Title: MRP1 (Small ribosomal subunit protein mS43) in Saccharomyces cerevisiae [P10662]

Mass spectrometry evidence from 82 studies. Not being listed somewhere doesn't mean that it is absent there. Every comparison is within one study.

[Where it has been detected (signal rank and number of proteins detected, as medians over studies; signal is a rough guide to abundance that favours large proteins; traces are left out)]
* cultured cells: no. 1500 of 3300 (67 studies, middle half 1200 to 1600)
* colonies: no. 1300 of 2500 (1 study)
* meiotic cells: no. 1400 of 2600 (1 study)

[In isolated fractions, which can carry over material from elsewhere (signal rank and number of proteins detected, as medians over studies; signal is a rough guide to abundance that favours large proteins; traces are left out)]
* cultured cells, mitochondria: no. 220 of 2600 (7 studies, 120 to 430)
* cultured cells, 3,000 g pellet: no. 500 of 3900 (1 study)
* cultured cells, 1,000 g pellet: no. 540 of 3900 (1 study)
* cultured cells, vacuoles: no. 470 of 2100 (1 study)
* cultured cells, nucleus: no. 710 of 3300 (1 study)

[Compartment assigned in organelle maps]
* mitochondrion: yeast cells

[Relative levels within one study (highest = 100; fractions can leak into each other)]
* fractions of cultured cells: 3,000 g pellet 100, 1,000 g pellet 48, 6,000 g pellet 24, 12,000 g pellet 1

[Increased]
* ethanol vs glucose as carbon source, wild type [Saccharomyces cerevisiae cells]: 2-fold (n=4)

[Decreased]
* nitrogen limitation (C/N 30) vs carbon limitation [Saccharomyces cerevisiae chemostat cultures at dilution rate 0.2 per hour]: 1.5-fold (n=2)
* nitrogen limitation (C/N 50) vs carbon limitation [Saccharomyces cerevisiae chemostat cultures at dilution rate 0.2 per hour]: 1.9-fold (n=2)
* nitrogen limitation (C/N 115) vs carbon limitation [Saccharomyces cerevisiae chemostat cultures at dilution rate 0.2 per hour]: 2-fold (n=2)
* 42 °C for 60 min vs 25 °C, wild type [Saccharomyces cerevisiae cells]: 2-fold (n=3)
* 10 h vs 0 h in sporulation medium [diploid SK1 budding yeast cells]: 1.8-fold (n=3)

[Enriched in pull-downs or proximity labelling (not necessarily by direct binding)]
* HA-PUB1 WT pull-down vs background control pull-down [anti-HA pull-downs from Saccharomyces cerevisiae cell lysates]: 23-fold (n=5)
* FLAG-tagged Jlp2 pull-down vs HA-tagged Jlp2 control [anti-FLAG pull-downs from Saccharomyces cerevisiae cells]: 6.7-fold (n=4)
* Phb2-FLAG pull-down vs untagged wild-type control, LDS elution [anti-FLAG pull-downs from lysed mitochondria of Saccharomyces cerevisiae]: 2.6-fold (n=3)

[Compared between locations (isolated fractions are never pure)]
* pellet vs supernatant fraction, unstressed [high-speed sedimentation fractions of cross-linked lysate of Saccharomyces cerevisiae cells expressing Myc-tagged Tpk3]: 1.5-fold higher (n=3)

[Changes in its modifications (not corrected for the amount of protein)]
* S127 phosphorylation (P10662): nitrogen starvation vs exponential growth, wild type [Saccharomyces cerevisiae wild-type cells grown in synthetic dextrose complete medium]: 1.6-fold lower (n=6)